Vacuolar protein-sorting-associated protein 36 (VPS36), Saccharomyces cerevisiae [Q06696]

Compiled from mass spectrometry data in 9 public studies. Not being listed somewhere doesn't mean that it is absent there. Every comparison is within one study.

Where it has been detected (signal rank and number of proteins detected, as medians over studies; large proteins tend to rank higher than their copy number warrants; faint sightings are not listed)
- cultured cells | no. 2800 of 4300 (6 studies, 2000 to 3200)

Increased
- desiccated and rehydrated soluble fraction vs total lysate — clarified lysate of Saccharomyces cerevisiae BY4742 cells from log-phase culture — 1.6-fold (n=3)

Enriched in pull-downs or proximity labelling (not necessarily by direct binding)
- UV-crosslinked photoreactive cholesterol pull-down vs non-crosslinked control — cytosol fraction of Saccharomyces cerevisiae enriched for sterol-binding proteins, captured with photoreactive clickable cholesterol — 2.8-fold (n=4)

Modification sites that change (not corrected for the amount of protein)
- S327 phosphorylation (Q06696): rapamycin for 1 h vs untreated, in npr1 deletion cells — Saccharomyces cerevisiae cells grown in synthetic dextrose complete medium — 3.7-fold lower (n=3)
- S327 phosphorylation (Q06696): nitrogen starvation vs exponential growth, wild type — Saccharomyces cerevisiae wild-type cells grown in synthetic dextrose complete medium — 4.7-fold lower (n=6)